TCDM_03952 (Uncharacterized protein), Trypanosoma cruzi

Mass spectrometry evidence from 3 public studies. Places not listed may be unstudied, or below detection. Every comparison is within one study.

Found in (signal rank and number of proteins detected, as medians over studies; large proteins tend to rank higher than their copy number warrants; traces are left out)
- cultured cells; rank 900 of 3200 (3 studies, 870 to 1600)
- cultured cells (Trypanosoma cruzi with Rattus norvegicus); rank 2000 of 3100 (1 study)

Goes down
- Trypanosoma cruzi Sylvio X10 metacyclic trypomastigotes purified from culture vs Trypanosoma cruzi Sylvio X10 epimastigotes from axenic culture; metacyclic trypomastigotes vs epimastigotes: 2.5x (n=4)
- Trypanosoma cruzi Sylvio X10 amastigotes purified from infected H9-C2 cardiomyocyte cultures vs Trypanosoma cruzi Sylvio X10 epimastigotes from axenic culture; amastigotes vs epimastigotes: 1.5x (n=4)
- Trypanosoma cruzi Sylvio X10 cell culture-derived trypomastigotes from infected H9-C2 cardiomyocyte cultures vs Trypanosoma cruzi Sylvio X10 epimastigotes from axenic culture; cell-derived trypomastigotes vs epimastigotes: 1.5x (n=4)